## rplP – Large ribosomal subunit protein uL16 in Streptococcus pneumoniae

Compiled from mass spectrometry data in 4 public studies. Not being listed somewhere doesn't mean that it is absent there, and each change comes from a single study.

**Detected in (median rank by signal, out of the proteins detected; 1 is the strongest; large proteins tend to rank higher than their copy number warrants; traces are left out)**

* cultured cells; #160 of 1100 (3 studies, 60 to 180)

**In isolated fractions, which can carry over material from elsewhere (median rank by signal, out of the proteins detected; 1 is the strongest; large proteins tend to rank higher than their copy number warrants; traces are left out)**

* cultured cells, extracellular vesicles; #17 of 660 (1 study)

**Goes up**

* in vivo-mimicking metal medium (IVM-CDM) vs standard CDM [Streptococcus pneumoniae strain BHN100 cultured to exponential phase]: 1.5-fold (n=3)